4-Hydroxypyridine

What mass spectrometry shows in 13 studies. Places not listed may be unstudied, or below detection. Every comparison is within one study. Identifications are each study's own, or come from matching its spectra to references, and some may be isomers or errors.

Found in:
- urine (Homo sapiens) | 2 studies
- blood plasma (Homo sapiens) | 2 studies
- fruit (Eriobotrya japonica) | 1 study
- saliva (Homo sapiens) | 1 study
- feces (Homo sapiens with microbial community) | 1 study
- pupa (Megachile rotundata) | 1 study
- liver (Mus musculus) | 1 study
- bone marrow (Mus musculus) | 1 study
- skeletal muscle (Sus scrofa) | 1 study

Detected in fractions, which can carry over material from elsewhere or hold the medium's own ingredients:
- leaf, apoplastic fluid (Arabidopsis thaliana) | 1 study
- HL-1 cells, culture medium (Mus musculus) | 1 study